Title: Drosophila melanogaster Aquaporin (AQP)

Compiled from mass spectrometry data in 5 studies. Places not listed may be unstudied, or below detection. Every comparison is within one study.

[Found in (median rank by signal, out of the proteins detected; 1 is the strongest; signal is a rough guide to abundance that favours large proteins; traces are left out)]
head  rank 2100 of 5500 (2 studies, 1600 to 2500)
flight muscle  rank 1300 of 2200 (1 study)

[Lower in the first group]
dissected guts of adult female Drosophila melanogaster; P. entomophila infection (16 h) vs uninfected: 2.3x (n=5)
indirect flight muscles of adult Drosophila melanogaster; salm knockdown vs wild type: 35x (n=2)

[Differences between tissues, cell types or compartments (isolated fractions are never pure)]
Drosophila melanogaster; jump muscle vs flight muscle: 3.5x higher (n=2)